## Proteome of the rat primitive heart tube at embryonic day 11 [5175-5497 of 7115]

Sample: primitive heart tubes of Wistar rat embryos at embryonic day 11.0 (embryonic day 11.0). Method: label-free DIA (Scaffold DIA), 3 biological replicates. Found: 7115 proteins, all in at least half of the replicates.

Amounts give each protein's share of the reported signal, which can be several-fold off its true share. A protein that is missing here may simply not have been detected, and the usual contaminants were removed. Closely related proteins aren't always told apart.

| symbol | protein id | protein name | amount (ppm) |
| --- | --- | --- | --- |
| Nsmce4a | D3Z9K8 | Non-structural maintenance of chromosomes element 4 | 4 |
| Prkd3 | D4A229 | Serine/threonine-protein kinase | 4 |
| Adat3 | Q561R2 | Probable inactive tRNA-specific adenosine deaminase-like protein 3 | 4 |
| Brd9 | D4ACF5 | Bromodomain-containing 9 | 4 |
| Gnb1l | D4A2F0 | G protein subunit beta 1-like | 4 |
| Pabpc4l | D3ZGA4 | Poly(A)-binding protein, cytoplasmic 4-like | 4 |
| Esam | Q6AYD4 | Endothelial cell-selective adhesion molecule | 4 |
| Jarid2 | M0RBV7 | Jumonji and AT-rich interaction domain-containing 2 | 4 |
| Bid | Q9JLT6 | BH3-interacting domain death agonist | 4 |
| Wdfy2 | A0A0G2K8S4 | WD repeat and FYVE domain-containing 2 | 4 |
| Spg21 | Q5XIC4 | Maspardin | 4 |
| Rai1 | A0A0G2K4G0 | Retinoic acid-induced 1 | 4 |
| Lxn | Q64361 | Latexin | 4 |
| Trmt61a | Q6AY46 | tRNA (adenine(58)-N(1))-methyltransferase catalytic subunit TRMT61A | 4 |
| Wdr90 | D3ZMM2 | WD repeat domain 90 | 4 |
| Atl3 | Q0ZHH6 | Atlastin-3 | 4 |
| Map7d2 | D4A4L4 | MAP7 domain-containing protein 2 | 4 |
| Pofut1 | Q6EV70 | GDP-fucose protein O-fucosyltransferase 1 | 4 |
| Grip1 | P97879 | Glutamate receptor-interacting protein 1 | 3.9 |
| Osbpl6 | A0A0G2JZR1 | Oxysterol-binding protein | 3.9 |
| Tubgcp5 | D4A2A9 | Gamma-tubulin complex component | 3.9 |
| Dtd2 | B0K034 | D-aminoacyl-tRNA deacylase | 3.9 |
| Srek1 | Q9JKL7 | Splicing regulatory glutamine/lysine-rich protein 1 | 3.9 |
| Mbtd1 | M0R9N9 | Mbt domain-containing 1 | 3.9 |
| Ttl | Q9QXJ0 | Tubulin--tyrosine ligase | 3.9 |
| Gfm2 | Q5BJP6 | Ribosome-releasing factor 2, mitochondrial | 3.9 |
| Ogdhl | D3ZQD3 | 2-oxoglutarate dehydrogenase-like, mitochondrial | 3.9 |
| Q5U2Q3 | Q5U2Q3 | Ester hydrolase C11orf54 homolog | 3.9 |
| Ano10 | D3ZF54 | Anoctamin | 3.9 |
| RGD1311703 | G3V8R0 | Small acidic protein | 3.9 |
| Socs6 | D3ZS84 | Suppressor of cytokine-signaling 6 | 3.9 |
| Fign | D3ZYS4 | Fidgetin (Predicted), isoform CRA_b | 3.9 |
| Kif14 | D3ZE01 | Kinesin family member 14 | 3.9 |
| Ccnd3 | P48961 | G1/S-specific cyclin-D3 | 3.9 |
| Prr14l | M0RAJ5 | Proline-rich 14-like | 3.9 |
| Nsmce1 | Q499U6 | Non-structural maintenance of chromosomes element 1 homolog | 3.9 |
| Hid1 | D4A0C3 | HID1 domain-containing | 3.9 |
| Dnajb2 | B2RYA8 | DnaJ heat shock protein family (Hsp40) member B2 | 3.9 |
| Eif4e2 | A0A0G2K933 | Eukaryotic translation initiation factor 4E family member 2 | 3.9 |
| Nme6 | O88426 | Nucleoside diphosphate kinase 6 | 3.9 |
| Abl1 | E9PT20 | Tyrosine-protein kinase | 3.9 |
| Lrrn4 | F1LTX4 | Leucine-rich repeat neuronal 4 | 3.9 |
| Slc7a6 | D3ZMM8 | Y+L amino acid transporter 2 | 3.9 |
| Tbc1d5 | A0A0G2K712 | TBC1 domain family, member 5 | 3.9 |
| Ncoa3 | Q9EPU2 | Nuclear receptor coactivator 3 | 3.9 |
| Wdr73 | B0BN27 | Neuromedin B (Predicted), isoform CRA_d | 3.9 |
| Fer | P09760 | Tyrosine-protein kinase Fer | 3.9 |
| L3mbtl2 | Q3MIF2 | Lethal(3)malignant brain tumor-like protein 2 | 3.9 |
| Tmem63b | D4A105 | Transmembrane protein 63B | 3.8 |
| Ppm1l | M0R5V1 | Protein phosphatase, Mg2+/Mn2+-dependent, 1L | 3.8 |
| Fcsk | A0A0G2JVI4 | Fucose kinase | 3.8 |
| Clcc1 | Q9WU61 | Chloride channel CLIC-like protein 1 | 3.8 |
| Zmynd11 | F7FKH2 | Zinc finger, MYND-type-containing 11 | 3.8 |
| Sesn3 | D4A469 | Sestrin 3 | 3.8 |
| Ppp3cb | P20651 | Serine/threonine-protein phosphatase 2B catalytic subunit beta isoform | 3.8 |
| Hcn2 | Q9JKA9 | Potassium/sodium hyperpolarization-activated cyclic nucleotide-gated channel 2 | 3.8 |
| Anapc10 | B5DEP3 | Anaphase-promoting complex subunit 10 | 3.8 |
| Zfyve19 | Q499R6 | Similar to Zinc finger, FYVE domain containing 19 | 3.8 |
| S100a4 | P05942 | Protein S100-A4 | 3.8 |
| Rabl2 | A0A0G2QC52 | RAB, member of RAS oncogene family-like 2 | 3.8 |
| Txndc9 | Q8K581 | Thioredoxin domain-containing protein 9 | 3.8 |
| Fam135a | D3ZVB3 | Family with sequence similarity 135, member A | 3.8 |
| E2f3 | A0A0G2K0V6 | E2F transcription factor 3 | 3.8 |
| Zbtb11 | D3ZDP9 | Zinc finger and BTB domain containing 11 (Predicted) | 3.8 |
| Trim63 | Q91Z63 | E3 ubiquitin-protein ligase TRIM63 | 3.8 |
| Prph | P21807 | Peripherin | 3.8 |
| Qsox1 | Q6IUU3 | Sulfhydryl oxidase 1 | 3.8 |
| Lgmn | Q9R0J8 | Legumain | 3.8 |
| Cdc45 | B1WBZ4 | CDC45 cell division cycle 45-like (S. cerevisiae) | 3.8 |
| Fcho2 | D3ZYR1 | F-BAR domain only protein 2 | 3.8 |
| Rbfa | A0A0G2K1B0 | RCG20569, isoform CRA_b | 3.8 |
| Dzip3 | D4A1V8 | RING-type E3 ubiquitin transferase | 3.8 |
| Sh3bgrl2 | A0A0G2K8I0 | SH3 domain-binding glutamic acid-rich-like protein | 3.8 |
| Ccdc59 | D4ADF2 | Coiled-coil domain containing 59 (Predicted), isoform CRA_a | 3.8 |
| Adnp2 | A0A0G2JT49 | ADNP homeobox 2 | 3.8 |
| Dip2a | F1LZ43 | Disco-interacting protein 2 homolog A | 3.8 |
| Zfp280c | D3ZZ25 | Zinc finger protein 280C | 3.8 |
| Uevld | F1M0M3 | UEV and lactate/malate dehyrogenase domains | 3.7 |
| Lysmd1 | Q5HZA4 | LysM and putative peptidoglycan-binding domain-containing protein 1 | 3.7 |
| RGD1565685 | B1WBZ6 | RGD1565685 protein | 3.7 |
| Itpkc | Q80ZG2 | Inositol-trisphosphate 3-kinase C | 3.7 |
| Mtbp | D4AB60 | MDM2-binding protein | 3.7 |
| Mib2 | Q68LP1 | E3 ubiquitin-protein ligase MIB2 | 3.7 |
| Glrx | Q9ESH6 | Glutaredoxin-1 | 3.7 |
| Ergic2 | A0A0G2JYN4 | ERGIC and golgi 2 | 3.7 |
| Safb2 | M0R6E6 | Scaffold attachment factor B2 | 3.7 |
| Ube2b | P63149 | Ubiquitin-conjugating enzyme E2 B | 3.7 |
| Fntb | Q02293 | Protein farnesyltransferase subunit beta | 3.7 |
| Gstm4 | Q5BK56 | Glutathione S-transferase Mu 4 | 3.7 |
| Cyld | Q66H62 | Ubiquitin carboxyl-terminal hydrolase CYLD | 3.7 |
| Ptcd2 | D4A9I4 | Pentatricopeptide repeat-containing protein 2, mitochondrial | 3.7 |
| Mrpl17 | Q6PDW6 | Large ribosomal subunit protein bL17m | 3.7 |
| Alkbh4 | B2GV83 | AlkB homolog 4, lysine demethylase | 3.7 |
| Asnsd1 | D3ZWR3 | Asparagine synthetase domain-containing 1 | 3.7 |
| Cdh1 | Q9R0T4 | Cadherin-1 | 3.7 |
| Mms22l | D3ZS39 | Methyl methanesulfonate-sensitivity protein 22-like | 3.7 |
| Gpr89b | F1LTD0 | G protein-coupled receptor 89B | 3.7 |
| Slc30a6 | B2RZA8 | Slc30a6 protein | 3.7 |
| Snrk | Q63553 | SNF-related serine/threonine-protein kinase | 3.7 |
| Ugcg | Q9R0E0 | Ceramide glucosyltransferase | 3.6 |
| Atp1a2 | P06686 | Sodium/potassium-transporting ATPase subunit alpha-2 | 3.6 |
| Plekho1 | Q5BJM5 | Pleckstrin homology domain-containing family O member 1 | 3.6 |
| Pikfyve | D3ZYT8 | 1-phosphatidylinositol-3-phosphate 5-kinase | 3.6 |
| Lpcat3 | Q5FVN0 | Lysophospholipid acyltransferase 5 | 3.6 |
| Vrk2 | A0A0G2JVP1 | VRK serine/threonine kinase 2 | 3.6 |
| Itpk1 | A0A0G2K7L4 | Inositol-tetrakisphosphate 1-kinase | 3.6 |
| Slc44a1 | Q8VII6 | Choline transporter-like protein 1 | 3.6 |
| Skp2 | B2GUZ0 | S-phase kinase-associated protein 2 | 3.6 |
| Mboat2 | Q3T1J2 | Membrane-bound glycerophospholipid O-acyltransferase 2 | 3.6 |
| Hjurp | D4A1W1 | Holliday junction recognition protein | 3.6 |
| Tsen2 | Q5M954 | tRNA-splicing endonuclease subunit Sen2 | 3.6 |
| Hus1 | D3ZNA8 | Checkpoint protein | 3.6 |
| Zfpm2 | D4A0R1 | Zinc finger protein, multitype 2 | 3.6 |
| Knl1 | D3ZNX2 | Kinetochore scaffold 1 | 3.6 |
| Zfp592 | D3ZJG8 | Zinc finger protein 592 | 3.6 |
| Ptcd1 | A2VD13 | Pentatricopeptide repeat-containing protein 1, mitochondrial | 3.6 |
| Rdh14 | D3ZUY0 | Retinol dehydrogenase 14 | 3.6 |
| Amot | A0A0G2JX94 | Angiomotin | 3.6 |
| Ubash3b | F1LV21 | Ubiquitin-associated and SH3 domain-containing, B | 3.6 |
| RGD1308428 | F1M037 | Similar to RIKEN cDNA 4931406P16 | 3.6 |
| Hdhd3 | B2RYT7 | Haloacid dehalogenase-like hydrolase domain-containing protein 3 | 3.6 |
| Gorab | B1H222 | RAB6-interacting golgin | 3.6 |
| Prom1 | A0A0G2JWD0 | Prominin 1 | 3.6 |
| Tor1a | Q68G38 | Torsin-1A | 3.6 |
| Retsat | Q8VHE9 | All-trans-retinol 13,14-reductase | 3.6 |
| Tpd52l1 | A0A0G2K8M7 | TPD52-like 1 | 3.6 |
| Cluap1 | Q6AYJ5 | Clusterin-associated protein 1 | 3.6 |
| Trnau1ap | Q9QZI7 | tRNA selenocysteine 1-associated protein 1 | 3.6 |
| Mcph1 | D3ZJM7 | Microcephalin | 3.6 |
| Vkorc1l1 | Q6TEK3 | Vitamin K epoxide reductase complex subunit 1-like protein 1 | 3.6 |
| Appl2 | B4F779 | DCC-interacting protein 13-beta | 3.6 |
| Map4k3 | Q924I2 | Mitogen-activated protein kinase kinase kinase kinase 3 | 3.5 |
| Lsp1 | Q4QQV6 | Lymphocyte specific 1, isoform CRA_a | 3.5 |
| Zfp618 | F1LV71 | Zinc finger protein 618 | 3.5 |
| Mrpl10 | P0C2C4 | Large ribosomal subunit protein uL10m | 3.5 |
| Cep57 | B4F7A7 | Centrosomal protein of 57 kDa | 3.5 |
| Ubqln1 | Q9JJP9 | Ubiquilin-1 | 3.5 |
| Unk | D3ZV40 | Unk zinc finger | 3.5 |
| Ccnt2 | D3ZGL6 | Cyclin T2 | 3.5 |
| Enpp3 | P97675 | Ectonucleotide pyrophosphatase/phosphodiesterase family member 3 | 3.5 |
| Cep290 | A0A0G2K929 | Centrosomal protein 290 | 3.5 |
| Stard5 | D3ZN38 | Similar to StAR-related protein 1-4E (Predicted), isoform CRA_a | 3.5 |
| Prkrip1 | B0BMS9 | PRKR-interacting protein 1 | 3.5 |
| Emc3 | Q5U2V8 | ER membrane protein complex subunit 3 | 3.5 |
| Caskin2 | D4A9T0 | Cask-interacting protein 2 | 3.5 |
| Exosc7 | G3V6K3 | Exosome component 7 | 3.5 |
| Ska2 | Q5I0J4 | SKA complex subunit 2 | 3.5 |
| Edrf1 | A0A0G2K4K6 | Erythroid differentiation regulatory factor 1 | 3.5 |
| Kif3b | D3ZI07 | Kinesin-like protein | 3.5 |
| Dnajc25 | Q5BJW9 | DnaJ homolog subfamily C member 25 | 3.5 |
| Trim24 | F7ESX8 | Tripartite motif-containing 24 | 3.5 |
| Nrbf2 | Q9QYK3 | Nuclear receptor-binding factor 2 | 3.5 |
| Trmt13 | B2GV29 | tRNA:m(4)X modification enzyme TRM13 | 3.5 |
| Ift122 | A0A0G2JZL6 | Intraflagellar transport protein 122 homolog | 3.5 |
| Xiap | Q9R0I6 | E3 ubiquitin-protein ligase XIAP | 3.5 |
| Med6 | B0BNE1 | Mediator of RNA polymerase II transcription subunit 6 | 3.5 |
| Dhrs4 | Q8VID1 | Dehydrogenase/reductase SDR family member 4 | 3.5 |
| Snx29 | D3ZMN5 | Sorting nexin 29 | 3.5 |
| Ccnd2 | Q04827 | G1/S-specific cyclin-D2 | 3.5 |
| Sbf2 | B5DEJ9 | LOC691036 protein | 3.5 |
| Dhx40 | Q5XI69 | Probable ATP-dependent RNA helicase DHX40 | 3.5 |
| Tmem67 | P0C152 | Meckelin | 3.5 |
| Camk1 | Q63450 | Calcium/calmodulin-dependent protein kinase type 1 | 3.5 |
| Yod1 | Q32Q05 | Ubiquitin thioesterase OTU1 | 3.5 |
| Smpd2 | Q9ET64 | Sphingomyelin phosphodiesterase 2 | 3.5 |
| Pcgf6 | Q5XI70 | Polycomb group RING finger protein 6 | 3.5 |
| Tarsl2 | Q5XI17 | Threonyl-tRNA synthetase | 3.4 |
| Brwd1 | D4AAI9 | Bromodomain and WD repeat domain-containing 1 | 3.4 |
| Vhl | Q64259 | von Hippel-Lindau disease tumor suppressor | 3.4 |
| Cnot4 | Q498M7 | CCR4-NOT transcription complex, subunit 4 | 3.4 |
| Bcat1 | P54690 | Branched-chain-amino-acid aminotransferase, cytosolic | 3.4 |
| Kdm6a | A0A0G2K6D0 | Lysine demethylase 6A | 3.4 |
| Gaa | Q6P7A9 | Lysosomal alpha-glucosidase | 3.4 |
| Pdrg1 | Q642A0 | p53 and DNA damage-regulated protein 1 | 3.4 |
| Fam20b | D3ZUZ4 | FAM20B, glycosaminoglycan xylosylkinase | 3.4 |
| Mllt1 | M0R462 | MLLT1, super elongation complex subunit | 3.4 |
| Dalrd3 | Q641Y9 | DALR anticodon-binding domain-containing protein 3 | 3.4 |
| Zfand2b | Q4KLG9 | AN1-type zinc finger protein 2B | 3.4 |
| Pole4 | D3Z9P5 | DNA polymerase epsilon 4, accessory subunit | 3.4 |
| Acad8 | M0RDK9 | Acyl-CoA dehydrogenase family, member 8 | 3.4 |
| Cep76 | G3V931 | Centrosomal protein of 76 kDa | 3.4 |
| Mbip | F1LRS1 | MAP3K12-binding inhibitory protein 1 | 3.4 |
| Amph | O08838 | Amphiphysin | 3.4 |
| Capn7 | Q499T5 | Calpain 7 | 3.4 |
| Cep170b | D4A1G8 | Centrosomal protein 170B | 3.4 |
| Hace1 | D3ZBM7 | E3 ubiquitin-protein ligase HACE1 | 3.4 |
| Vash1 | D4AE85 | Vasohibin 1 | 3.4 |
| Gpam | P97564 | Glycerol-3-phosphate acyltransferase 1, mitochondrial | 3.4 |
| Mydgf | M0R3V4 | Myeloid-derived growth factor | 3.4 |
| Snx16 | P57769 | Sorting nexin-16 | 3.4 |
| Tpcn1 | Q9WTN5 | Two pore calcium channel protein 1 | 3.4 |
| Hic2 | D4A9X7 | HIC ZBTB transcriptional repressor 2 | 3.4 |
| Mmab | M0R959 | Corrinoid adenosyltransferase | 3.4 |
| Mkrn2 | Q5XI23 | Probable E3 ubiquitin-protein ligase makorin-2 | 3.4 |
| Psen1 | P97887 | Presenilin-1 | 3.4 |
| Macrod1 | Q8K4G6 | ADP-ribose glycohydrolase MACROD1 | 3.4 |
| Tgfbi | D4A8G5 | Transforming growth factor-beta-induced protein ig-h3 | 3.4 |
| Ggnbp2 | Q6GVH5 | Gametogenetin-binding protein 2 | 3.3 |
| Fpgs | M0R401 | Folylpoly-gamma-glutamate synthetase | 3.3 |
| Scml2 | D3ZRL8 | Scm polycomb group protein-like 2 | 3.3 |
| Glul | P09606 | Glutamine synthetase | 3.3 |
| Slc29a1 | O54698 | Equilibrative nucleoside transporter 1 | 3.3 |
| Cfi | Q9WUW3 | Complement factor I | 3.3 |
| Brd8 | E9PTN1 | Bromodomain-containing 8 | 3.3 |
| Wdr24 | G3V8L0 | GATOR complex protein WDR24 | 3.3 |
| Dtnbp1 | Q5M834 | Dysbindin | 3.3 |
| Wrn | F1LTH9 | DNA helicase | 3.3 |
| Sash1 | F1LU97 | SAM and SH3 domain-containing 1 | 3.3 |
| Ears2 | M0RAI4 | Glutamyl-tRNA synthetase | 3.3 |
| Ripk3 | Q9Z2P5 | Receptor-interacting serine/threonine-protein kinase 3 | 3.3 |
| Nadsyn1 | Q812E8 | Glutamine-dependent NAD(+) synthetase | 3.3 |
| Ighmbp2 | Q9EQN5 | DNA-binding protein SMUBP-2 | 3.3 |
| Gnpnat1 | B1H249 | Glucosamine 6-phosphate N-acetyltransferase | 3.3 |
| Mtrr | Q498R1 | Methionine synthase reductase | 3.3 |
| Manba | Q4FZV0 | Beta-mannosidase | 3.3 |
| Corin | Q80YN4 | Atrial natriuretic peptide-converting enzyme | 3.3 |
| Tek | D3ZCD0 | Receptor protein-tyrosine kinase | 3.3 |
| Lamtor2 | D4A465 | Late endosomal/lysosomal adaptor, MAPK and MTOR activator 2 | 3.3 |
| Zeb2 | E9PTC3 | Zinc finger E-box-binding homeobox 2 | 3.3 |
| Tceanc | D4AEK4 | Transcription elongation factor A N-terminal and central domain containing | 3.3 |
| Phaf1 | O08654 | Phagosome assembly factor 1 | 3.3 |
| Bloc1s1 | D3ZKU7 | Biogenesis of lysosome-related organelles complex 1 subunit 1 | 3.3 |
| Prtg | Q2VWP9 | Protogenin | 3.2 |
| Snx8 | D3ZUJ9 | Sorting nexin 8 | 3.2 |
| Arhgap23 | F1M2D4 | Rho GTPase-activating protein 23 | 3.2 |
| Ccnb1 | P30277 | G2/mitotic-specific cyclin-B1 | 3.2 |
| Zfyve9 | D3ZDC7 | Zinc finger FYVE domain-containing protein | 3.2 |
| Mtfr2 | B0K035 | Mitochondrial fission regulator 2 | 3.2 |
| Cep85 | A0A0G2JUV7 | Centrosomal protein 85 | 3.2 |
| Glcci1 | B2RYK0 | Glucocorticoid-induced 1 | 3.2 |
| Fzd2 | Q08464 | Frizzled-2 | 3.2 |
| Scrn2 | Q6AYR8 | Secernin-2 | 3.2 |
| Ggps1 | Q6F596 | Geranylgeranyl pyrophosphate synthase | 3.2 |
| Fam76a | D3ZEU8 | Family with sequence similarity 76, member A | 3.2 |
| Ca8 | Q5PPN4 | Carbonic anhydrase-related protein | 3.2 |
| Map3k3 | B5DF98 | Map3k3 protein | 3.2 |
| Mocs3 | D4A8L5 | Adenylyltransferase and sulfurtransferase MOCS3 | 3.2 |
| Zfp346 | D3ZQL4 | Zinc finger protein 346 | 3.2 |
| Lmf1 | D3ZF16 | Lipase maturation factor | 3.2 |
| Zbtb1 | A0A0G2K3D7 | Zinc finger and BTB domain-containing 1 | 3.2 |
| Slc38a10 | E9PT23 | Solute carrier family 38 member 10 | 3.2 |
| Maz | A0A0G2KAJ3 | MYC-associated zinc finger protein | 3.2 |
| Prkacb | P68182 | cAMP-dependent protein kinase catalytic subunit beta | 3.2 |
| Rab31 | Q6GQP4 | Ras-related protein Rab-31 | 3.2 |
| Zdhhc12 | Q6DGF5 | Palmitoyltransferase ZDHHC12 | 3.2 |
| Cd99l2 | Q8R1R5 | CD99 antigen-like protein 2 | 3.2 |
| Arl14ep | Q5FVK8 | ARL14 effector protein | 3.2 |
| P4htm | D3ZJG3 | Prolyl 4-hydroxylase, transmembrane | 3.2 |
| Atp11c | D3ZFC5 | Phospholipid-transporting ATPase | 3.2 |
| Tom1l1 | F1LM81 | TOM1-like protein 1 | 3.2 |
| Adissp | Q4KM45 | Adipose-secreted signaling protein | 3.2 |
| Elavl2 | Q8CH84 | ELAV-like protein 2 | 3.2 |
| Tcn2 | Q9R0D6 | Transcobalamin-2 | 3.2 |
| Papolg | D3ZAN6 | Polynucleotide adenylyltransferase | 3.2 |
| Tdp2 | Q3T1H5 | Tyrosyl-DNA phosphodiesterase 2 | 3.2 |
| B3glct | A0A0G2JUT7 | Beta 3-glucosyltransferase | 3.2 |
| Gpn3 | Q6R518 | GPN-loop GTPase 3 | 3.2 |
| Ehd2 | Q4V8H8 | EH domain-containing protein 2 | 3.2 |
| Jund | P52909 | Transcription factor JunD | 3.2 |
| Lrrc39 | D3ZXS4 | Leucine-rich repeat-containing protein 39 | 3.2 |
| Rnf181 | Q6AXU4 | E3 ubiquitin-protein ligase RNF181 | 3.2 |
| Pphln1 | D4A9M4 | Periphilin 1 | 3.2 |
| Pik3r3 | Q63789 | Phosphatidylinositol 3-kinase regulatory subunit gamma | 3.2 |
| Tpgs1 | D4A463 | Tubulin polyglutamylase complex subunit 1 | 3.1 |
| Rest | O54963 | RE1-silencing transcription factor | 3.1 |
| Ckm | P00564 | Creatine kinase M-type | 3.1 |
| Znf48 | D3ZY01 | RCG39517, isoform CRA_a | 3.1 |
| Crip1 | P63255 | Cysteine-rich protein 1 | 3.1 |
| Smok2a | M0RD88 | Sperm motility kinase 2A | 3.1 |
| Dus2 | B0BN89 | Dihydrouridine synthase 2 | 3.1 |
| Trabd | D3ZML4 | Similar to RIKEN cDNA 5730502D15 gene (Predicted) | 3.1 |
| Hook2 | E9PTX3 | Hook microtubule-tethering protein 2 | 3.1 |
| Tcf3 | P21677 | Transcription factor E2-alpha | 3.1 |
| Ankrd28 | F1M400 | Ankyrin repeat domain 28 | 3.1 |
| Cbr4 | Q7TS56 | 3-oxoacyl-[acyl-carrier-protein] reductase | 3.1 |
| Rab40c | Q6Y2E6 | GTP-binding protein Rab40c | 3.1 |
| Itm2c | Q5PQL7 | Integral membrane protein 2C | 3.1 |
| Vwa5a | Q75WE7 | von Willebrand factor A domain-containing protein 5A | 3.1 |
| Ophn1 | P0CAX5 | Oligophrenin-1 | 3.1 |
| Hmbox1 | D3ZER1 | Homeobox-containing 1 | 3.1 |
| RGD1559909 | D3ZK76 |  | 3.1 |
| Zfp385a | B2RYC6 | Zfp385a protein | 3.1 |
| Ppp2r5b | Q80W83 | Serine/threonine-protein phosphatase 2A 56 kDa regulatory subunit beta isoform | 3.1 |
| Q5M951 | Q5M951 | UPF0688 protein C1orf174 homolog | 3.1 |
| LOC294154 | Q2M1K7 | Similar to chromosome 6 open reading frame 106 isoform a | 3.1 |
| Rac2 | Q5U1Y2 | Rac family small GTPase 2 | 3.1 |
| Yju2b | Q32PZ9 | Probable splicing factor YJU2B | 3.1 |
| Fam234a | Q5M7W6 | Protein FAM234A | 3.1 |
| Rnf187 | D3Z8N2 | E3 ubiquitin-protein ligase RNF187 | 3.1 |
| Fgd5 | F1LTE6 | FYVE, RhoGEF and PH domain-containing 5 | 3.1 |
| Rfx5 | D3ZHD7 | Regulatory factor X, 5 (Influences HLA class II expression) (Predicted) | 3.1 |
| Mul1 | D4A1H7 | RING-type E3 ubiquitin transferase | 3.1 |
| Prkd1 | Q9WTQ1 | Serine/threonine-protein kinase D1 | 3.1 |
| Arhgap21 | F1LXQ7 | Rho GTPase-activating protein 21 | 3.1 |
| Phactr2 | P62025 | Phosphatase and actin regulator 2 | 3.1 |
| Mllt3 | A0A0G2QC34 | MLLT3, super elongation complex subunit | 3.1 |
| Pop4 | Q5M882 | Ribonuclease P protein subunit p29 | 3.1 |
| Tfap4 | D3ZJT6 | Transcription factor AP-4 | 3 |
| Anpep | P15684 | Aminopeptidase N | 3 |
| Ddx11 | A0A0G2K8J3 | DEAD/H-box helicase 11 | 3 |
| Ube3b | M0R8Z5 | HECT-type E3 ubiquitin transferase | 3 |
| Zfp512b | D3ZJ29 | Uridine kinase-like 1 (Predicted) | 3 |
| Mcc | A0A0G2K098 | MCC regulator of WNT-signaling pathway | 3 |
| Ube2t | G3V6M7 | Ubiquitin-conjugating enzyme E2T | 3 |
| Cdk19 | D3ZDM6 | Cell division cycle 2-like 6 (CDK8-like) (Predicted), isoform CRA_c | 3 |
| Neo1 | P97603 | Neogenin | 3 |
| Plekha1 | A0A0G2K1A8 | Pleckstrin homology domain-containing A1 | 3 |
| Spice1 | Q5RKG1 | Spindle and centriole-associated protein 1 | 3 |
| Apex2 | D3ZPZ3 | DNA-(apurinic or apyrimidinic site) endonuclease | 3 |
| Firrm | Q5XI94 | FIGNL1-interacting regulator of recombination and mitosis | 3 |
| Fhit | Q9JIX3 | Bis(5'-adenosyl)-triphosphatase | 3 |
| Dmwd | F1M3D2 | DM1 locus, WD repeat-containing | 3 |
| Cacnb3 | P54287 | Voltage-dependent L-type calcium channel subunit beta-3 | 3 |
| Rnf10 | Q5XI59 | E3 ubiquitin-protein ligase RNF10 | 3 |
| Dmxl1 | D4AA13 | Dmx-like 1 | 3 |
| Pus3 | B0BN58 | Pseudouridine synthase 3 | 3 |
| Ireb2 | Q62751 | Iron-responsive element-binding protein 2 | 3 |
| Dnajb5 | A0A0G2K9H9 | DnaJ heat shock protein family (Hsp40) member B5 | 3 |
| Tspan8 | O55158 | Tetraspanin | 3 |
| Spdl1 | Q3KR99 | Protein Spindly | 3 |
| Dgkz | O08560 | Diacylglycerol kinase zeta | 3 |
| Wwp2 | F7EYF1 | HECT-type E3 ubiquitin transferase | 3 |
| Wdr41 | F7ETI3 | WD repeat domain 41 | 3 |